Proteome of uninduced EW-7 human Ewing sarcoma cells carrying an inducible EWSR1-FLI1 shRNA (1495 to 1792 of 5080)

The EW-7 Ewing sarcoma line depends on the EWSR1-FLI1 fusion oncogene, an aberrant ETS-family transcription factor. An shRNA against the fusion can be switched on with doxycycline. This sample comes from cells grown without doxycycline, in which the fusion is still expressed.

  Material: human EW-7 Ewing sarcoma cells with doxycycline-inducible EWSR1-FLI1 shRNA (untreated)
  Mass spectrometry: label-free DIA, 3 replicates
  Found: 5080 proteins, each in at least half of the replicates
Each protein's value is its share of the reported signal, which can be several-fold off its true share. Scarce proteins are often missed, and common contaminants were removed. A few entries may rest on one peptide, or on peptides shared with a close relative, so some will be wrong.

  PIK3C3 – Phosphatidylinositol 3-kinase catalytic subunit type 3 [89 ppm]
  PALLD – Palladin [89 ppm]
  AKR7A2 – Aflatoxin B1 aldehyde reductase member 2 [89 ppm]
  ADSL – Adenylosuccinate lyase [89 ppm]
  KANK2 – KN motif and ankyrin repeat domain-containing protein 2 [89 ppm]
  CNP – 2',3'-cyclic-nucleotide 3'-phosphodiesterase [89 ppm]
  ABCD3 – ATP-binding cassette sub-family D member 3 [89 ppm]
  PRPF31 – U4/U6 small nuclear ribonucleoprotein Prp31 [88 ppm]
  VPS29 – Vacuolar protein sorting-associated protein 29 [88 ppm]
  AP3D1 – AP-3 complex subunit delta-1 [88 ppm]
  UTP20 – Small subunit processome component 20 homolog [88 ppm]
  PPP2R2A – Serine/threonine-protein phosphatase 2A 55 kDa regulatory subunit B alpha isoform [88 ppm]
  PPIG – Peptidyl-prolyl cis-trans isomerase G [88 ppm]
  RIC8A – Chaperone Ric-8A [88 ppm]
  NDRG3 – Protein NDRG3 [87 ppm]
  DDX50 – ATP-dependent RNA helicase DDX50 [87 ppm]
  GSTK1 – Glutathione S-transferase kappa 1 [87 ppm]
  SUCLG1 – Succinate--CoA ligase [ADP/GDP-forming] subunit alpha, mitochondrial [87 ppm]
  AGPS – Alkyldihydroxyacetonephosphate synthase, peroxisomal [87 ppm]
  LARP4 – La-related protein 4 [87 ppm]
  SPCS2 – Signal peptidase complex subunit 2 [87 ppm]
  GPATCH4 – G patch domain-containing protein 4 [86 ppm]
  TFAM – Transcription factor A, mitochondrial [86 ppm]
  SRSF9 – Serine/arginine-rich splicing factor 9 [86 ppm]
  HEXIM1 – Protein HEXIM1 [86 ppm]
  PTK7 – Inactive tyrosine-protein kinase 7 [86 ppm]
  BRIX1 – Ribosome biogenesis protein BRX1 homolog [86 ppm]
  LPP – Lipoma-preferred partner [86 ppm]
  SHTN1 – Shootin-1 [86 ppm]
  RPL22L1 – Ribosomal protein eL22-like [86 ppm]
  PPP6R3 – Serine/threonine-protein phosphatase 6 regulatory subunit 3 [86 ppm]
  RRS1 – Ribosome biogenesis regulatory protein homolog [86 ppm]
  FBLL1 – RNA 2'-O-methyltransferase FBLL1 [85 ppm]
  HSD17B11 – Estradiol 17-beta-dehydrogenase 11 [85 ppm]
  PLXNB2 – Plexin-B2 [85 ppm]
  RPS27A – Ubiquitin-ribosomal protein eS31 fusion protein [85 ppm]
  ABCB6 – ATP-binding cassette sub-family B member 6 [85 ppm]
  SRSF11 – Serine/arginine-rich splicing factor 11 [85 ppm]
  KIF1B – Kinesin-like protein KIF1B [85 ppm]
  NAA25 – N-alpha-acetyltransferase 25, NatB auxiliary subunit [85 ppm]
  HPRT1 – Hypoxanthine-guanine phosphoribosyltransferase [85 ppm]
  PDRG1 – p53 and DNA damage-regulated protein 1 [85 ppm]
  UBXN1 – UBX domain-containing protein 1 [84 ppm]
  ERC1 – ELKS/Rab6-interacting/CAST family member 1 [84 ppm]
  COASY – Bifunctional coenzyme A synthase [84 ppm]
  KPNA3 – Importin subunit alpha-4 [84 ppm]
  CCT6B – T-complex protein 1 subunit zeta-2 [84 ppm]
  HMGCS1 – Hydroxymethylglutaryl-CoA synthase, cytoplasmic [84 ppm]
  PDAP1 – 28 kDa heat- and acid-stable phosphoprotein [84 ppm]
  NIPSNAP1 – Protein NipSnap homolog 1 [84 ppm]
  PGP – Glycerol-3-phosphate phosphatase [84 ppm]
  SLFN5 – Schlafen family member 5 [84 ppm]
  OAS2 – 2'-5'-oligoadenylate synthase 2 [84 ppm]
  TNKS1BP1 – 182 kDa tankyrase-1-binding protein [84 ppm]
  UBXN4 – UBX domain-containing protein 4 [84 ppm]
  EIF2B5 – Translation initiation factor eIF2B subunit epsilon [83 ppm]
  TPT1 – Translationally-controlled tumor protein [83 ppm]
  PSAP – Prosaposin [83 ppm]
  TIMM50 – Mitochondrial import inner membrane translocase subunit TIM50 [83 ppm]
  EDF1 – Endothelial differentiation-related factor 1 [83 ppm]
  PPP1CA – Serine/threonine-protein phosphatase PP1-alpha catalytic subunit [83 ppm]
  DENND5A – DENN domain-containing protein 5A [83 ppm]
  ASH2L – Set1/Ash2 histone methyltransferase complex subunit ASH2 [83 ppm]
  HEATR1 – HEAT repeat-containing protein 1 [83 ppm]
  DSP – Desmoplakin [83 ppm]
  MTCH2 – Mitochondrial carrier homolog 2 [83 ppm]
  CIAPIN1 – Anamorsin [82 ppm]
  TECR – Very-long-chain enoyl-CoA reductase [82 ppm]
  NAE1 – NEDD8-activating enzyme E1 regulatory subunit [82 ppm]
  NUP43 – Nucleoporin Nup43 [82 ppm]
  GRIPAP1 – GRIP1-associated protein 1 [82 ppm]
  SPTBN5 – Spectrin beta chain, non-erythrocytic 5 [82 ppm]
  DHX29 – ATP-dependent RNA helicase DHX29 [82 ppm]
  DIS3 – Exosome complex exonuclease RRP44 [82 ppm]
  POLDIP3 – Polymerase delta-interacting protein 3 [82 ppm]
  FKBP9 – Peptidyl-prolyl cis-trans isomerase FKBP9 [82 ppm]
  TUBA4A – Tubulin alpha-4A chain [81 ppm]
  CLTA – Clathrin light chain A [81 ppm]
  CD63 – CD63 antigen [81 ppm]
  TIPARP – Protein mono-ADP-ribosyltransferase TIPARP [81 ppm]
  TYRP1 – 5,6-dihydroxyindole-2-carboxylic acid oxidase [81 ppm]
  GRHPR – Glyoxylate reductase/hydroxypyruvate reductase [81 ppm]
  PCMT1 – Protein-L-isoaspartate(D-aspartate) O-methyltransferase [81 ppm]
  ATAD2 – ATPase family AAA domain-containing protein 2 [81 ppm]
  EXOSC6 – Exosome complex component MTR3 [81 ppm]
  TOMM34 – Mitochondrial import receptor subunit TOM34 [80 ppm]
  LZTFL1 – Leucine zipper transcription factor-like protein 1 [80 ppm]
  JUP – Junction plakoglobin [80 ppm]
  DPP9 – Dipeptidyl peptidase 9 [80 ppm]
  PCYT1A – Choline-phosphate cytidylyltransferase A [80 ppm]
  LGALS9 – Galectin-9 [80 ppm]
  VIRMA – Protein virilizer homolog [80 ppm]
  SRSF4 – Serine/arginine-rich splicing factor 4 [80 ppm]
  CHAMP1 – Chromosome alignment-maintaining phosphoprotein 1 [80 ppm]
  IFIT3 – Interferon-induced protein with tetratricopeptide repeats 3 [79 ppm]
  PRPS1 – Ribose-phosphate pyrophosphokinase 1 [79 ppm]
  IDI1 – Isopentenyl-diphosphate Delta-isomerase 1 [79 ppm]
  FLNC – Filamin-C [79 ppm]
  USP9X – Ubiquitin carboxyl-terminal hydrolase 9X [79 ppm]
  CDC73 – Parafibromin [79 ppm]
  CWF19L1 – CWF19-like protein 1 [79 ppm]
  SGTA – Small glutamine-rich tetratricopeptide repeat-containing protein alpha [79 ppm]
  QDPR – Dihydropteridine reductase [79 ppm]
  GBA1 – Lysosomal acid glucosylceramidase [79 ppm]
  SARS2 – Serine--tRNA ligase, mitochondrial [79 ppm]
  GID4 – Glucose-induced degradation protein 4 homolog [79 ppm]
  MRPL11 – Large ribosomal subunit protein uL11m [79 ppm]
  NOP14 – Nucleolar protein 14 [78 ppm]
  CDH11 – Cadherin-11 [78 ppm]
  HDGFL2 – Hepatoma-derived growth factor-related protein 2 [78 ppm]
  RANBP3 – Ran-binding protein 3 [78 ppm]
  SRSF5 – Serine/arginine-rich splicing factor 5 [78 ppm]
  PIN1 – Peptidyl-prolyl cis-trans isomerase NIMA-interacting 1 [78 ppm]
  PRCP – Lysosomal Pro-X carboxypeptidase [78 ppm]
  PDLIM7 – PDZ and LIM domain protein 7 [78 ppm]
  INTS3 – Integrator complex subunit 3 [78 ppm]
  RBM27 – RNA-binding protein 27 [78 ppm]
  EMSY – BRCA2-interacting transcriptional repressor EMSY [78 ppm]
  TOR1AIP1 – Torsin-1A-interacting protein 1 [78 ppm]
  KIAA1217 – Sickle tail protein homolog [78 ppm]
  JPT1 – Jupiter microtubule associated homolog 1 [78 ppm]
  PTCD3 – Small ribosomal subunit protein mS39 [78 ppm]
  BCAS3 – BCAS3 microtubule associated cell migration factor [78 ppm]
  STXBP1 – Syntaxin-binding protein 1 [78 ppm]
  SSR3 – Translocon-associated protein subunit gamma [78 ppm]
  LSM2 – U6 snRNA-associated Sm-like protein LSm2 [78 ppm]
  SAP18 – Histone deacetylase complex subunit SAP18 [77 ppm]
  MORF4L2 – Mortality factor 4-like protein 2 [77 ppm]
  TWF2 – Twinfilin-2 [77 ppm]
  PRPF4 – U4/U6 small nuclear ribonucleoprotein Prp4 [77 ppm]
  LSM14A – Protein LSM14 homolog A [77 ppm]
  ANK3 – Ankyrin-3 [77 ppm]
  UROD – Uroporphyrinogen decarboxylase [77 ppm]
  NHP2 – H/ACA ribonucleoprotein complex subunit 2 [77 ppm]
  ADAM15 – Disintegrin and metalloproteinase domain-containing protein 15 [77 ppm]
  SSBP1 – Single-stranded DNA-binding protein, mitochondrial [77 ppm]
  GSDMD – Gasdermin-D [77 ppm]
  TES – Testin [76 ppm]
  NOC2L – Nucleolar complex protein 2 homolog [76 ppm]
  CLGN – Calmegin [76 ppm]
  FKBP2 – Peptidyl-prolyl cis-trans isomerase FKBP2 [76 ppm]
  HK2 – Hexokinase-2 [76 ppm]
  ATP5PD – ATP synthase peripheral stalk subunit d, mitochondrial [76 ppm]
  NCAPH – Condensin complex subunit 2 [76 ppm]
  CPT2 – Carnitine O-palmitoyltransferase 2, mitochondrial [76 ppm]
  ARF6 – ADP-ribosylation factor 6 [76 ppm]
  YTHDF2 – YTH domain-containing family protein 2 [76 ppm]
  CUL5 – Cullin-5 [76 ppm]
  GALNT7 – N-acetylgalactosaminyltransferase 7 [75 ppm]
  PSMB6 – Proteasome subunit beta type-6 [75 ppm]
  CMTR1 – Cap-specific mRNA (nucleoside-2'-O-)-methyltransferase 1 [75 ppm]
  WDR36 – WD repeat-containing protein 36 [75 ppm]
  ATP2B4 – Plasma membrane calcium-transporting ATPase 4 [75 ppm]
  FKBP5 – Peptidyl-prolyl cis-trans isomerase FKBP5 [75 ppm]
  NANS – N-acetylneuraminate-9-phosphate synthase [75 ppm]
  MAP1B – Microtubule-associated protein 1B [75 ppm]
  HSPA14 – Heat shock 70 kDa protein 14 [75 ppm]
  ACOT7 – Cytosolic acyl coenzyme A thioester hydrolase [75 ppm]
  DARS2 – Aspartate--tRNA ligase, mitochondrial [75 ppm]
  SHMT1 – Serine hydroxymethyltransferase, cytosolic [75 ppm]
  ARPC5 – Actin-related protein 2/3 complex subunit 5 [75 ppm]
  COLGALT1 – Procollagen galactosyltransferase 1 [75 ppm]
  PAPOLA – Poly(A) polymerase alpha [75 ppm]
  ANK2 – Ankyrin-2 [74 ppm]
  PPP4C – Serine/threonine-protein phosphatase 4 catalytic subunit [74 ppm]
  CD81 – CD81 antigen [74 ppm]
  CPSF2 – Cleavage and polyadenylation specificity factor subunit 2 [74 ppm]
  RECQL5 – ATP-dependent DNA helicase Q5 [74 ppm]
  NUP58 – Nucleoporin p58/p45 [74 ppm]
  CYP51A1 – Lanosterol 14-alpha demethylase [74 ppm]
  DMD – Dystrophin [74 ppm]
  EIF2B3 – Translation initiation factor eIF2B subunit gamma [74 ppm]
  AMPD2 – AMP deaminase 2 [74 ppm]
  ZMPSTE24 – CAAX prenyl protease 1 homolog [74 ppm]
  PPME1 – Protein phosphatase methylesterase 1 [74 ppm]
  DERL1 – Derlin-1 [74 ppm]
  MTHFD2 – Bifunctional methylenetetrahydrofolate dehydrogenase/cyclohydrolase, mitochondrial [74 ppm]
  SLC25A11 – Mitochondrial 2-oxoglutarate/malate carrier protein [74 ppm]
  GNB2 – Guanine nucleotide-binding protein G(I)/G(S)/G(T) subunit beta-2 [74 ppm]
  RBMX – RNA-binding motif protein, X chromosome [74 ppm]
  SRA1 – Steroid receptor RNA activator 1 [73 ppm]
  RPL7L1 – Ribosomal protein uL30-like [73 ppm]
  ITPR2 – Inositol 1,4,5-trisphosphate-gated calcium channel ITPR2 [73 ppm]
  NFASC – Neurofascin [73 ppm]
  PPP4R1 – Serine/threonine-protein phosphatase 4 regulatory subunit 1 [73 ppm]
  MYO7A – Unconventional myosin-VIIa [73 ppm]
  LSM4 – U6 snRNA-associated Sm-like protein LSm4 [73 ppm]
  DCLK1 – Serine/threonine-protein kinase DCLK1 [73 ppm]
  STT3B – Dolichyl-diphosphooligosaccharide--protein glycosyltransferase subunit STT3B [73 ppm]
  DCTN4 – Dynactin subunit 4 [73 ppm]
  ANXA4 – Annexin A4 [73 ppm]
  ISOC2 – Isochorismatase domain-containing protein 2 [73 ppm]
  UBE2V2 – Ubiquitin-conjugating enzyme E2 variant 2 [73 ppm]
  GSN – Gelsolin [73 ppm]
  SNX2 – Sorting nexin-2 [73 ppm]
  EMC3 – ER membrane protein complex subunit 3 [73 ppm]
  MYH11 – Myosin-11 [73 ppm]
  KMT2A – Histone-lysine N-methyltransferase 2A [73 ppm]
  RAP1GAP – Rap1 GTPase-activating protein 1 [73 ppm]
  ARHGAP4 – Rho GTPase-activating protein 4 [73 ppm]
  MMS19 – MMS19 nucleotide excision repair protein homolog [73 ppm]
  PLIN1 – Perilipin-1 [73 ppm]
  HMCN1 – Hemicentin-1 [73 ppm]
  ARPC1B – Actin-related protein 2/3 complex subunit 1B [72 ppm]
  MIER1 – Mesoderm induction early response protein 1 [72 ppm]
  ZNF532 – Zinc finger protein 532 [72 ppm]
  M6PR – Cation-dependent mannose-6-phosphate receptor [72 ppm]
  NIN – Ninein [72 ppm]
  GTF2H1 – General transcription factor IIH subunit 1 [72 ppm]
  RPS26 – Small ribosomal subunit protein eS26 [72 ppm]
  CTR9 – RNA polymerase-associated protein CTR9 homolog [72 ppm]
  SKIC3 – Superkiller complex protein 3 [72 ppm]
  UTP3 – Something about silencing protein 10 [72 ppm]
  RNF40 – E3 ubiquitin-protein ligase BRE1B [72 ppm]
  AFG3L2 – Mitochondrial inner membrane m-AAA protease component AFG3L2 [72 ppm]
  TMED5 – Transmembrane emp24 domain-containing protein 5 [72 ppm]
  EXOC6B – Exocyst complex component 6B [72 ppm]
  MPHOSPH10 – U3 small nucleolar ribonucleoprotein protein MPP10 [72 ppm]
  HIBCH – 3-hydroxyisobutyryl-CoA hydrolase, mitochondrial [72 ppm]
  SDAD1 – Protein SDA1 homolog [71 ppm]
  MRE11 – Double-strand break repair protein MRE11 [71 ppm]
  LARP7 – La-related protein 7 [71 ppm]
  MRPS2 – Small ribosomal subunit protein uS2m [71 ppm]
  SNX9 – Sorting nexin-9 [71 ppm]
  LUC7L – Putative RNA-binding protein Luc7-like 1 [71 ppm]
  LYPLA1 – Acyl-protein thioesterase 1 [71 ppm]
  NDUFA13 – NADH dehydrogenase [ubiquinone] 1 alpha subcomplex subunit 13 [71 ppm]
  COPS5 – COP9 signalosome complex subunit 5 [71 ppm]
  GAR1 – H/ACA ribonucleoprotein complex subunit 1 [71 ppm]
  AP1M1 – AP-1 complex subunit mu-1 [71 ppm]
  GTF2F1 – General transcription factor IIF subunit 1 [71 ppm]
  DNAJC7 – DnaJ homolog subfamily C member 7 [71 ppm]
  MTA1 – Metastasis-associated protein MTA1 [71 ppm]
  SPART – Spartin [70 ppm]
  PRPSAP1 – Phosphoribosyl pyrophosphate synthase-associated protein 1 [70 ppm]
  AP3M1 – AP-3 complex subunit mu-1 [70 ppm]
  CDV3 – Protein CDV3 homolog [70 ppm]
  BDH2 – Dehydrogenase/reductase SDR family member 6 [70 ppm]
  KLHL7 – Kelch-like protein 7 [70 ppm]
  SLC7A5 – Large neutral amino acids transporter small subunit 1 [70 ppm]
  TUBB4A – Tubulin beta-4A chain [70 ppm]
  SKIC8 – Superkiller complex protein 8 [70 ppm]
  LGALS1 – Galectin-1 [70 ppm]
  TMTC3 – Protein O-mannosyl-transferase TMTC3 [70 ppm]
  DHX8 – ATP-dependent RNA helicase DHX8 [70 ppm]
  EBNA1BP2 – Probable rRNA-processing protein EBP2 [69 ppm]
  RASGRP4 – RAS guanyl-releasing protein 4 [69 ppm]
  CRYZ – Quinone oxidoreductase [69 ppm]
  ACO1 – Cytoplasmic aconitate hydratase [69 ppm]
  HGH1 – Protein HGH1 homolog [69 ppm]
  ACSL3 – Fatty acid CoA ligase Acsl3 [69 ppm]
  LGALS3BP – Galectin-3-binding protein [69 ppm]
  DDX54 – ATP-dependent RNA helicase DDX54 [69 ppm]
  CELF1 – CUGBP Elav-like family member 1 [69 ppm]
  SEH1L – Nucleoporin SEH1 [69 ppm]
  GIT2 – ARF GTPase-activating protein GIT2 [69 ppm]
  RFC3 – Replication factor C subunit 3 [69 ppm]
  STING1 – Stimulator of interferon genes protein [69 ppm]
  MAP4K4 – Mitogen-activated protein kinase kinase kinase kinase 4 [68 ppm]
  PIP4K2C – Phosphatidylinositol 5-phosphate 4-kinase type-2 gamma [68 ppm]
  EARS2 – Nondiscriminating glutamyl-tRNA synthetase EARS2, mitochondrial [68 ppm]
  EXD2 – Exonuclease 3'-5' domain-containing protein 2 [68 ppm]
  EIF4G3 – Eukaryotic translation initiation factor 4 gamma 3 [68 ppm]
  VAV2 – Guanine nucleotide exchange factor VAV2 [68 ppm]
  FRG1 – Protein FRG1 [68 ppm]
  GTF3C1 – General transcription factor 3C polypeptide 1 [68 ppm]
  TRA2A – Transformer-2 protein homolog alpha [68 ppm]
  LRATD2 – Protein LRATD2 [68 ppm]
  PUM3 – Pumilio homolog 3 [68 ppm]
  TBXAS1 – Thromboxane-A synthase [68 ppm]
  USP11 – Ubiquitin carboxyl-terminal hydrolase 11 [68 ppm]
  LAMC1 – Laminin subunit gamma-1 [67 ppm]
  DAD1 – Dolichyl-diphosphooligosaccharide--protein glycosyltransferase subunit DAD1 [67 ppm]
  PDCD6 – Programmed cell death protein 6 [67 ppm]
  PCYOX1 – Prenylcysteine oxidase 1 [67 ppm]
  RABEP1 – Rab GTPase-binding effector protein 1 [67 ppm]
  GKAP1 – G kinase-anchoring protein 1 [67 ppm]
  KIF11 – Kinesin-like protein KIF11 [67 ppm]
  MTOR – Serine/threonine-protein kinase mTOR [67 ppm]
  KIFBP – KIF-binding protein [67 ppm]
  WDR82 – WD repeat-containing protein 82 [67 ppm]
  FKBP15 – FK506-binding protein 15 [67 ppm]
  USP10 – Ubiquitin carboxyl-terminal hydrolase 10 [67 ppm]
  MTHFD1L – Monofunctional C1-tetrahydrofolate synthase, mitochondrial [67 ppm]
  RABL6 – Rab-like protein 6 [67 ppm]
  TM9SF4 – Transmembrane 9 superfamily member 4 [67 ppm]
  SNU13 – NHP2-like protein 1 [67 ppm]
  USP47 – Ubiquitin carboxyl-terminal hydrolase 47 [67 ppm]
  CUL4B – Cullin-4B [67 ppm]
  NDUFB4 – NADH dehydrogenase [ubiquinone] 1 beta subcomplex subunit 4 [66 ppm]
  YARS2 – Tyrosine--tRNA ligase, mitochondrial [66 ppm]
  ANAPC7 – Anaphase-promoting complex subunit 7 [66 ppm]
  PTPN11 – Tyrosine-protein phosphatase non-receptor type 11 [66 ppm]
  DNAJC8 – DnaJ homolog subfamily C member 8 [66 ppm]
  TK1 – Thymidine kinase, cytosolic [66 ppm]
  SMS – Spermine synthase [66 ppm]
  RAC1 – Ras-related C3 botulinum toxin substrate 1 [66 ppm]
  PCBD2 – Pterin-4-alpha-carbinolamine dehydratase 2 [66 ppm]